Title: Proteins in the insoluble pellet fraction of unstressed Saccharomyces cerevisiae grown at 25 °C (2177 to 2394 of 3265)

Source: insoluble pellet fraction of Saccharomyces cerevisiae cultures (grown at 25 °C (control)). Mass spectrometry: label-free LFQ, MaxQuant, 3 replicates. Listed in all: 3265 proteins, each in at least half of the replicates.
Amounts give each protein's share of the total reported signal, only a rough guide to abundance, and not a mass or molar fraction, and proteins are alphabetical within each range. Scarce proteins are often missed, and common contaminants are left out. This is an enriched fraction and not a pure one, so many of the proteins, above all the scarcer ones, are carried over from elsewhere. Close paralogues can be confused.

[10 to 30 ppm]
{"gene": "ABZ1", "accession": "P37254", "protein_name": "Aminodeoxychorismate synthase"}
{"gene": "AFG1", "accession": "P32317", "protein_name": "Protein AFG1"}
{"gene": "AIM39", "accession": "Q08223", "protein_name": "Altered inheritance of mitochondria protein 39, mitochondrial"}
{"gene": "ALG1", "accession": "P16661", "protein_name": "Chitobiosyldiphosphodolichol beta-mannosyltransferase"}
{"gene": "APD1", "accession": "P38281", "protein_name": "Actin patches distal protein 1"}
{"gene": "APL1", "accession": "P27351", "protein_name": "AP-2 complex subunit beta"}
{"gene": "APM1", "accession": "Q00776", "protein_name": "AP-1 complex subunit mu-1-I"}
{"gene": "AQR1", "accession": "P53943", "protein_name": "Probable transporter AQR1"}
{"gene": "ARG5,6", "accession": "Q01217", "protein_name": "Protein ARG5,6, mitochondrial"}
{"gene": "ARP4", "accession": "P80428", "protein_name": "Actin-related protein 4"}
{"gene": "ARP8", "accession": "Q12386", "protein_name": "Actin-like protein ARP8"}
{"gene": "ASK10", "accession": "P48361", "protein_name": "Activator of SKN7 protein 10"}
{"gene": "ATP11", "accession": "P32453", "protein_name": "Protein ATP11, mitochondrial"}
{"gene": "AVL9", "accession": "Q12500", "protein_name": "Late secretory pathway protein AVL9"}
{"gene": "AXL1", "accession": "P40851", "protein_name": "Putative protease AXL1"}
{"gene": "AXL2", "accession": "P38928", "protein_name": "Axial budding pattern protein 2"}
{"gene": "BNA7", "accession": "Q04066", "protein_name": "Kynurenine formamidase"}
{"gene": "BUD6", "accession": "P41697", "protein_name": "Bud site selection protein 6"}
{"gene": "CAB1", "accession": "Q04430", "protein_name": "Pantothenate kinase CAB1"}
{"gene": "CAF40", "accession": "P53829", "protein_name": "Protein CAF40"}
{"gene": "CAT5", "accession": "P41735", "protein_name": "5-demethoxyubiquinone hydroxylase, mitochondrial"}
{"gene": "CBC2", "accession": "Q08920", "protein_name": "Nuclear cap-binding protein subunit 2"}
{"gene": "CBK1", "accession": "P53894", "protein_name": "Serine/threonine-protein kinase CBK1"}
{"gene": "CCM1", "accession": "P48237", "protein_name": "Mitochondrial 15S rRNA processing factor CCM1"}
{"gene": "CCS1", "accession": "P40202", "protein_name": "Superoxide dismutase 1 copper chaperone"}
{"gene": "CDC50", "accession": "P25656", "protein_name": "Phospholipid-transporting ATPase accessory subunit CDC50"}
{"gene": "CDC8", "accession": "P00572", "protein_name": "Thymidylate kinase"}
{"gene": "CNA1", "accession": "P23287", "protein_name": "Serine/threonine-protein phosphatase 2B catalytic subunit A1"}
{"gene": "CNS1", "accession": "P33313", "protein_name": "Hsp70/Hsp90 co-chaperone CNS1"}
{"gene": "COG5", "accession": "P53951", "protein_name": "Conserved oligomeric Golgi complex subunit 5"}
{"gene": "COQ11", "accession": "Q05892", "protein_name": "MIOREX complex component 2"}
{"gene": "COQ6", "accession": "P53318", "protein_name": "Ubiquinone biosynthesis monooxygenase COQ6, mitochondrial"}
{"gene": "CPA1", "accession": "P07258", "protein_name": "Carbamoyl phosphate synthase arginine-specific small chain"}
{"gene": "CPR8", "accession": "P53728", "protein_name": "Peptidyl-prolyl cis-trans isomerase CYP8"}
{"gene": "CSL4", "accession": "P53859", "protein_name": "Exosome complex component CSL4"}
{"gene": "CTR86", "accession": "P25355", "protein_name": "Ataxin-10 homolog"}
{"gene": "CUZ1", "accession": "P53899", "protein_name": "CDC48-associated ubiquitin-like/zinc finger protein 1"}
{"gene": "DAL81", "accession": "P21657", "protein_name": "Transcriptional activator protein DAL81"}
{"gene": "DCK1", "accession": "Q06409", "protein_name": "DOCK-like protein 1"}
{"gene": "DET1", "accession": "Q99288", "protein_name": "Broad-range acid phosphatase DET1"}
{"gene": "DGA1", "accession": "Q08650", "protein_name": "Diacylglycerol O-acyltransferase 1"}
{"gene": "DIE2", "accession": "P50076", "protein_name": "Dol-P-Glc:Glc(2)Man(9)GlcNAc(2)-PP-Dol alpha-1,2-glucosyltransferase"}
{"gene": "DOT5", "accession": "P40553", "protein_name": "Peroxiredoxin DOT5"}
{"gene": "DPB2", "accession": "P24482", "protein_name": "DNA polymerase epsilon subunit B"}
{"gene": "DPB4", "accession": "Q04603", "protein_name": "DNA polymerase epsilon subunit D"}
{"gene": "DSE4", "accession": "P53753", "protein_name": "Glucan endo-1,3-beta-D-glucosidase 1"}
{"gene": "DSS4", "accession": "P32601", "protein_name": "Protein DSS4"}
{"gene": "EAF1", "accession": "Q06337", "protein_name": "Chromatin modification-related protein EAF1"}
{"gene": "EAF3", "accession": "Q12432", "protein_name": "Chromatin modification-related protein EAF3"}
{"gene": "EAR1", "accession": "Q03212", "protein_name": "Protein EAR1"}
{"gene": "ECM21", "accession": "P38167", "protein_name": "Protein ECM21"}
{"gene": "EFM5", "accession": "P53200", "protein_name": "Protein-lysine N-methyltransferase EFM5"}
{"gene": "EGH1", "accession": "P40566", "protein_name": "Ergosteryl-beta-glucosidase"}
{"gene": "EMC3", "accession": "P36039", "protein_name": "ER membrane protein complex subunit 3"}
{"gene": "EPL1", "accession": "P43572", "protein_name": "Enhancer of polycomb-like protein 1"}
{"gene": "ERG8", "accession": "P24521", "protein_name": "Phosphomevalonate kinase"}
{"gene": "ERV2", "accession": "Q12284", "protein_name": "FAD-linked sulfhydryl oxidase ERV2"}
{"gene": "FAD1", "accession": "P38913", "protein_name": "Flavin adenine dinucleotide synthase"}
{"gene": "FPR2", "accession": "P32472", "protein_name": "Peptidyl-prolyl cis-trans isomerase FPR2"}
{"gene": "FSH3", "accession": "Q99369", "protein_name": "Family of serine hydrolases 3"}
{"gene": "FTH1", "accession": "P38310", "protein_name": "Iron transporter FTH1"}
{"gene": "GCV1", "accession": "P48015", "protein_name": "Aminomethyltransferase, mitochondrial"}
{"gene": "GDB1", "accession": "Q06625", "protein_name": "Glycogen debranching enzyme"}
{"gene": "GDT1", "accession": "P38301", "protein_name": "Divalent cation/proton antiporter GDT1"}
{"gene": "GGA1", "accession": "Q06336", "protein_name": "ADP-ribosylation factor-binding protein GGA1"}
{"gene": "GIS2", "accession": "P53849", "protein_name": "Zinc finger protein GIS2"}
{"gene": "GOR1", "accession": "P53839", "protein_name": "Glyoxylate reductase 1"}
{"gene": "GPA2", "accession": "P10823", "protein_name": "Guanine nucleotide-binding protein alpha-2 subunit"}
{"gene": "GRE2", "accession": "Q12068", "protein_name": "NADPH-dependent methylglyoxal reductase GRE2"}
{"gene": "GRE3", "accession": "P38715", "protein_name": "NADPH-dependent aldose reductase GRE3"}
{"gene": "GSH1", "accession": "P32477", "protein_name": "Glutamate--cysteine ligase"}
{"gene": "HNT1", "accession": "Q04344", "protein_name": "Adenosine 5'-monophosphoramidase HNT1"}
{"gene": "HRB1", "accession": "P38922", "protein_name": "Serine/arginine (SR)-type shuttling mRNA binding protein HRB1"}
{"gene": "HRT1", "accession": "Q08273", "protein_name": "RING-box protein HRT1"}
{"gene": "HSE1", "accession": "P38753", "protein_name": "Class E vacuolar protein-sorting machinery protein HSE1"}
{"gene": "HSL7", "accession": "P38274", "protein_name": "Protein arginine N-methyltransferase HSL7"}
{"gene": "IKI1", "accession": "P38874", "protein_name": "Elongator complex protein 5"}
{"gene": "IMO32", "accession": "P53219", "protein_name": "Probable alcohol acetyltransferase"}
{"gene": "IPI1", "accession": "P38803", "protein_name": "Pre-rRNA-processing protein IPI1"}
{"gene": "IRC5", "accession": "P43610", "protein_name": "Uncharacterized ATP-dependent helicase IRC5"}
{"gene": "KCC4", "accession": "P25389", "protein_name": "Probable serine/threonine-protein kinase KCC4"}
{"gene": "KCS1", "accession": "Q12494", "protein_name": "Inositol hexakisphosphate kinase 1"}
{"gene": "KIC1", "accession": "P38692", "protein_name": "Serine/threonine-protein kinase KIC1"}
{"gene": "KRE9", "accession": "P39005", "protein_name": "Cell wall synthesis protein KRE9"}
{"gene": "LAM5", "accession": "P43560", "protein_name": "Membrane-anchored lipid-binding protein LAM5"}
{"gene": "LAS21", "accession": "P40367", "protein_name": "GPI ethanolamine phosphate transferase 2"}
{"gene": "LDH1", "accession": "P38139", "protein_name": "Lipid droplet hydrolase 1"}
{"gene": "LPP1", "accession": "Q04396", "protein_name": "Lipid phosphate phosphatase 1"}
{"gene": "LST8", "accession": "P41318", "protein_name": "Target of rapamycin complex subunit LST8"}
{"gene": "MCM7", "accession": "P38132", "protein_name": "DNA replication licensing factor MCM7"}
{"gene": "MET12", "accession": "P46151", "protein_name": "Methylenetetrahydrofolate reductase 1"}
{"gene": "MIC12", "accession": "P38341", "protein_name": "MICOS complex subunit MIC12"}
{"gene": "MLF3", "accession": "P32047", "protein_name": "Protein MLF3"}
{"gene": "MMT1", "accession": "Q03218", "protein_name": "Mitochondrial metal transporter 1"}
{"gene": "MOD5", "accession": "P07884", "protein_name": "tRNA dimethylallyltransferase"}
{"gene": "MPD1", "accession": "Q12404", "protein_name": "Protein disulfide-isomerase MPD1"}
{"gene": "MRH4", "accession": "P53166", "protein_name": "ATP-dependent RNA helicase MRH4, mitochondrial"}
{"gene": "MRP1", "accession": "P10662", "protein_name": "Small ribosomal subunit protein mS43"}
{"gene": "MRP4", "accession": "P32902", "protein_name": "Small ribosomal subunit protein uS2m"}
{"gene": "MRPL13", "accession": "Q02204", "protein_name": "Large ribosomal subunit protein mL50"}
{"gene": "MRPL22", "accession": "P53881", "protein_name": "Large ribosomal subunit protein uL22m"}
{"gene": "MRPL36", "accession": "P36531", "protein_name": "Large ribosomal subunit protein bL31m"}
{"gene": "MRPL7", "accession": "P36519", "protein_name": "Large ribosomal subunit protein uL5m"}
{"gene": "MXR1", "accession": "P40029", "protein_name": "Peptide methionine sulfoxide reductase"}
{"gene": "NAS6", "accession": "P50086", "protein_name": "Probable 26S proteasome regulatory subunit p28"}
{"gene": "NAT2", "accession": "P37293", "protein_name": "Putative N-terminal acetyltransferase 2"}
{"gene": "NCS2", "accession": "P53923", "protein_name": "Cytoplasmic tRNA 2-thiolation protein 2"}
{"gene": "NHX1", "accession": "Q04121", "protein_name": "Endosomal/prevacuolar sodium/hydrogen exchanger"}
{"gene": "NIT3", "accession": "P49954", "protein_name": "Omega-amidase NIT3"}
{"gene": "NNR1", "accession": "P40165", "protein_name": "NAD(P)H-hydrate epimerase"}
{"gene": "NUR1", "accession": "Q12066", "protein_name": "Nuclear rim protein 1"}
{"gene": "NVJ1", "accession": "P38881", "protein_name": "Nucleus-vacuole junction protein 1"}
{"gene": "OCA1", "accession": "P50946", "protein_name": "Putative tyrosine-protein phosphatase OCA1"}
{"gene": "OMA1", "accession": "P36163", "protein_name": "Mitochondrial metalloendopeptidase OMA1"}
{"gene": "OPI3", "accession": "P05375", "protein_name": "Phosphatidyl-N-methylethanolamine N-methyltransferase"}
{"gene": "OSW7", "accession": "P43611", "protein_name": "Outer spore wall protein 7"}
{"gene": "PBN1", "accession": "P25580", "protein_name": "Protein PBN1"}
{"gene": "PBP2", "accession": "P38151", "protein_name": "PAB1-binding protein 2"}
{"gene": "PBY1", "accession": "P38254", "protein_name": "Probable tubulin--tyrosine ligase PBY1"}
{"gene": "PDX3", "accession": "P38075", "protein_name": "Pyridoxamine 5'-phosphate oxidase"}
{"gene": "PEA2", "accession": "P40091", "protein_name": "Protein PEA2"}
{"gene": "PER33", "accession": "Q12144", "protein_name": "Pore and endoplasmic reticulum protein of 33 kDa"}
{"gene": "PHO81", "accession": "P17442", "protein_name": "Phosphate system positive regulatory protein PHO81"}
{"gene": "PIR1", "accession": "Q03178", "protein_name": "Cell wall mannoprotein PIR1"}
{"gene": "PLB2", "accession": "Q03674", "protein_name": "Lysophospholipase 2"}
{"gene": "PMT7", "accession": "Q06644", "protein_name": "Probable dolichyl-phosphate-mannose--protein mannosyltransferase 7"}
{"gene": "POP2", "accession": "P39008", "protein_name": "Poly(A) ribonuclease POP2"}
{"gene": "PPN1", "accession": "Q04119", "protein_name": "Endopolyphosphatase"}
{"gene": "PPX1", "accession": "P38698", "protein_name": "Polyphosphatase"}
{"gene": "PRI1", "accession": "P10363", "protein_name": "DNA primase small subunit"}
{"gene": "PRP16", "accession": "P15938", "protein_name": "Pre-mRNA-splicing factor ATP-dependent RNA helicase PRP16"}
{"gene": "PRP6", "accession": "P19735", "protein_name": "Pre-mRNA-splicing factor 6"}
{"gene": "PRS2", "accession": "P38620", "protein_name": "Ribose-phosphate pyrophosphokinase 2"}
{"gene": "PST1", "accession": "Q12355", "protein_name": "Cell wall mannoprotein PST1"}
{"gene": "RAD3", "accession": "P06839", "protein_name": "General transcription and DNA repair factor IIH helicase subunit XPD/RAD3"}
{"gene": "RAV1", "accession": "P47104", "protein_name": "Regulator of V-ATPase in vacuolar membrane protein 1"}
{"gene": "RFA3", "accession": "P26755", "protein_name": "Replication factor A protein 3"}
{"gene": "RGP1", "accession": "P16664", "protein_name": "Guanine nucleotide exchange factor subunit RGP1"}
{"gene": "RPB9", "accession": "P27999", "protein_name": "DNA-directed RNA polymerase II subunit RPB9"}
{"gene": "RPL39", "accession": "P04650", "protein_name": "Large ribosomal subunit protein eL39"}
{"gene": "RRP17", "accession": "Q04031", "protein_name": "Ribosomal RNA-processing protein 17"}
{"gene": "RSM23", "accession": "Q01163", "protein_name": "Small ribosomal subunit protein mS29"}
{"gene": "RSM25", "accession": "P40496", "protein_name": "Small ribosomal subunit protein mS23"}
{"gene": "RTP1", "accession": "Q12751", "protein_name": "RNA polymerase II assembly factor RTP1"}
{"gene": "RTT102", "accession": "P53330", "protein_name": "Regulator of Ty1 transposition protein 102"}
{"gene": "SAM35", "accession": "P14693", "protein_name": "Sorting assembly machinery 35 kDa subunit"}
{"gene": "SAN1", "accession": "P22470", "protein_name": "Protein SAN1"}
{"gene": "SAS4", "accession": "Q04003", "protein_name": "Something about silencing protein 4"}
{"gene": "SAY1", "accession": "P53324", "protein_name": "Steryl acetyl hydrolase 1"}
{"gene": "SCC2", "accession": "Q04002", "protein_name": "Sister chromatid cohesion protein 2"}
{"gene": "SDO1", "accession": "Q07953", "protein_name": "Ribosome maturation protein SDO1"}
{"gene": "SEC6", "accession": "P32844", "protein_name": "Exocyst complex component SEC6"}
{"gene": "SGM1", "accession": "P47166", "protein_name": "Protein SGM1"}
{"gene": "SIL1", "accession": "Q08199", "protein_name": "Nucleotide exchange factor SIL1"}
{"gene": "SIP1", "accession": "P32578", "protein_name": "SNF1 protein kinase subunit beta-1"}
{"gene": "SKI6", "accession": "P46948", "protein_name": "Exosome complex component SKI6"}
{"gene": "SKN1", "accession": "P33336", "protein_name": "Beta-glucan synthesis-associated protein SKN1"}
{"gene": "SKN7", "accession": "P38889", "protein_name": "Transcription factor SKN7"}
{"gene": "SKO1", "accession": "Q02100", "protein_name": "CRE-binding bZIP protein SKO1"}
{"gene": "SKT5", "accession": "P34226", "protein_name": "Chitin synthase regulator SKT5"}
{"gene": "SLM4", "accession": "P38247", "protein_name": "Protein SLM4"}
{"gene": "SLN1", "accession": "P39928", "protein_name": "Osmosensing histidine protein kinase SLN1"}
{"gene": "SMB1", "accession": "P40018", "protein_name": "Small nuclear ribonucleoprotein-associated protein B"}
{"gene": "SOG2", "accession": "Q08817", "protein_name": "Leucine-rich repeat-containing protein SOG2"}
{"gene": "SOK1", "accession": "P40317", "protein_name": "Protein SOK1"}
{"gene": "SPC1", "accession": "P46965", "protein_name": "Signal peptidase complex subunit 1"}
{"gene": "SPP382", "accession": "Q06411", "protein_name": "Pre-mRNA-splicing factor SPP382"}
{"gene": "SPT3", "accession": "P06844", "protein_name": "SAGA complex subunit SPT3"}
{"gene": "SPT7", "accession": "P35177", "protein_name": "SAGA complex subunit SPT7"}
{"gene": "SQS1", "accession": "P53866", "protein_name": "Protein SQS1"}
{"gene": "SSU72", "accession": "P53538", "protein_name": "RNA polymerase II subunit A C-terminal domain phosphatase SSU72"}
{"gene": "TAF1", "accession": "P46677", "protein_name": "Transcription initiation factor TFIID subunit 1"}
{"gene": "TCO89", "accession": "Q08921", "protein_name": "Target of rapamycin complex 1 subunit TCO89"}
{"gene": "TEL2", "accession": "P53038", "protein_name": "Telomere length regulation protein TEL2"}
{"gene": "TFA2", "accession": "P36145", "protein_name": "Transcription initiation factor IIE subunit beta"}
{"gene": "TFB2", "accession": "Q02939", "protein_name": "General transcription and DNA repair factor IIH subunit TFB2"}
{"gene": "TFC7", "accession": "Q12415", "protein_name": "Transcription factor tau 55 kDa subunit"}
{"gene": "TGL3", "accession": "P40308", "protein_name": "Triacylglycerol lipase 3"}
{"gene": "TGL4", "accession": "P36165", "protein_name": "Triacylglycerol lipase 4"}
{"gene": "TGL5", "accession": "Q12043", "protein_name": "Triacylglycerol lipase 5"}
{"gene": "TLG1", "accession": "Q03322", "protein_name": "t-SNARE affecting a late Golgi compartment protein 1"}
{"gene": "TOD6", "accession": "P34219", "protein_name": "Transcriptional regulatory protein TOD6"}
{"gene": "TRS31", "accession": "Q03337", "protein_name": "Trafficking protein particle complex subunit 31"}
{"gene": "TRX3", "accession": "P25372", "protein_name": "Thioredoxin-3, mitochondrial"}
{"gene": "TUB4", "accession": "P53378", "protein_name": "Tubulin gamma chain"}
{"gene": "UBA2", "accession": "P52488", "protein_name": "Ubiquitin-activating enzyme E1-like"}
{"gene": "UBC7", "accession": "Q02159", "protein_name": "Ubiquitin-conjugating enzyme E2 7"}
{"gene": "UBP12", "accession": "P39538", "protein_name": "Ubiquitin carboxyl-terminal hydrolase 12"}
{"gene": "UIP4", "accession": "Q08926", "protein_name": "ULP1-interacting protein 4"}
{"gene": "UPF3", "accession": "P48412", "protein_name": "Nonsense-mediated mRNA decay protein 3"}
{"gene": "URA6", "accession": "P15700", "protein_name": "Uridylate kinase"}
{"gene": "USE1", "accession": "P53146", "protein_name": "Protein transport protein USE1"}
{"gene": "UTP11", "accession": "P34247", "protein_name": "U3 small nucleolar RNA-associated protein 11"}
{"gene": "VAM7", "accession": "P32912", "protein_name": "Vacuolar morphogenesis protein 7"}
{"gene": "VMS1", "accession": "Q04311", "protein_name": "tRNA endonuclease VMS1"}
{"gene": "VPS29", "accession": "P38759", "protein_name": "Vacuolar protein sorting-associated protein 29"}
{"gene": "VTS1", "accession": "Q08831", "protein_name": "RNA-binding protein VTS1"}
{"gene": "XDJ1", "accession": "P39102", "protein_name": "DnaJ protein homolog XDJ1"}
{"gene": "XKS1", "accession": "P42826", "protein_name": "Xylulose kinase"}
{"gene": "YAP1802", "accession": "P53309", "protein_name": "Clathrin coat assembly protein AP180B"}
{"gene": "YAT1", "accession": "P80235", "protein_name": "Putative mitochondrial carnitine O-acetyltransferase"}
{"gene": "YBL036C", "accession": "P38197", "protein_name": "Pyridoxal phosphate homeostasis protein"}
{"gene": "YBR056W", "accession": "P38081", "protein_name": "Uncharacterized glycosyl hydrolase YBR056W"}
{"gene": "YDR061W", "accession": "Q12298", "protein_name": "Uncharacterized ABC transporter ATP-binding protein YDR061W"}
{"gene": "YGR111W", "accession": "P53265", "protein_name": "Uncharacterized protein YGR111W"}
{"gene": "YJR015W", "accession": "P47090", "protein_name": "Uncharacterized endoplasmic reticulum membrane protein YJR015W"}
{"gene": "YLL032C", "accession": "Q07834", "protein_name": "KH domain-containing protein YLL032C"}
{"gene": "YLR126C", "accession": "Q12288", "protein_name": "Putative glutamine amidotransferase YLR126C"}
{"gene": "YML131W", "accession": "Q03102", "protein_name": "Uncharacterized membrane protein YML131W"}
{"gene": "YMR160W", "accession": "Q03823", "protein_name": "Uncharacterized protein YMR160W"}
{"gene": "YMR196W", "accession": "Q04336", "protein_name": "Uncharacterized protein YMR196W"}
{"gene": "YMR310C", "accession": "Q04867", "protein_name": "Putative methyltransferase YMR310C"}
{"gene": "YND1", "accession": "P40009", "protein_name": "Golgi apyrase"}
{"gene": "YNR034W-A", "accession": "Q3E841", "protein_name": "Uncharacterized protein YNR034W-A"}
{"gene": "YPK2", "accession": "P18961", "protein_name": "Serine/threonine-protein kinase YPK2/YKR2"}
{"gene": "YRA2", "accession": "P36036", "protein_name": "RNA annealing protein YRA2"}
{"gene": "YSC83", "accession": "P32792", "protein_name": "UPF0744 protein YSC83"}
{"gene": "YSC84", "accession": "P32793", "protein_name": "Protein YSC84"}